Title: Homo sapiens PSG5 Pregnancy-specific beta-1-glycoprotein 5

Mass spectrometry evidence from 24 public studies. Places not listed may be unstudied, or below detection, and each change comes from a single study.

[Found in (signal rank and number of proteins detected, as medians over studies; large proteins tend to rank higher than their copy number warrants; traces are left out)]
* BJ fibroblasts; no. 1000 of 2500 (1 study)
* foreskin fibroblasts; no. 2300 of 7200 (1 study)
* dermal fibroblasts; no. 2400 of 5700 (5 studies, 1100 to 3900)
* skin fibroblasts; no. 2900 of 7300 (2 studies, 2000 to 3700)
* mesangial cells; no. 3200 of 6800 (1 study)
* fibroblasts; no. 3700 of 6200 (2 studies, 2400 to 4900)
* BJ-5ta cells; no. 3900 of 6400 (1 study)
* placenta barrier model; no. 4600 of 7000 (1 study)

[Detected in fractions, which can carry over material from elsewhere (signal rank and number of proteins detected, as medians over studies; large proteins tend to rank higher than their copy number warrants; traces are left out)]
* ASC52telo cells, extracellular vesicles; no. 300 of 3700 (1 study)
* breast fibroblasts, extracellular vesicles; no. 430 of 1900 (1 study)
* dental pulp stem cells, culture medium; no. 570 of 2300 (1 study)
* mesenchymal stromal cells, extracellular vesicles; no. 560 of 2200 (1 study)

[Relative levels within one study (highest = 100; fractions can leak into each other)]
* foreskin fibroblasts 100, embryoid bodies 10, induced pluripotent stem cells 9
* NCI-H1975 cells culture medium 100

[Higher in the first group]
* human A431 epidermoid carcinoma cells | gefitinib (24 h) vs untreated, both with control siRNA | 1.4-fold (n=3)
* human A431 epidermoid carcinoma cells | gefitinib (48 h) vs untreated, both with control siRNA | 2.5-fold (n=3)
* secretome of human fallopian tube secretory epithelial cells expanded in culture from tubal tissue | 5 µM clomiphene citrate (24 h) vs untreated | 1.8-fold (n=3)

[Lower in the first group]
* serum from mothers in a mother-infant cohort | delivery vs third trimester of pregnancy | quantified only in third trimester (n=22)
* serum from mothers in a mother-infant cohort | 3 months postpartum vs third trimester of pregnancy | quantified only in third trimester (n=22)
* proliferative early-passage human IMR90 lung fibroblasts | DMAG-17 (3 days) vs untreated | quantified only in untreated (n=3)
* human induced pluripotent stem cells 201B7 vs human dermal fibroblasts HDF1388 in culture | iPSC 201B7 vs parental dermal fibroblasts | quantified only in Fibroblasts (n=3)
* human JMSU1 bladder cancer cells | erdafitinib-resistant vs parental | quantified only in parental (n=3)

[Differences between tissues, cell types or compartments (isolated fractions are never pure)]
* Homo sapiens | fibroblasts vs iPSCs | 11-fold higher (n=3)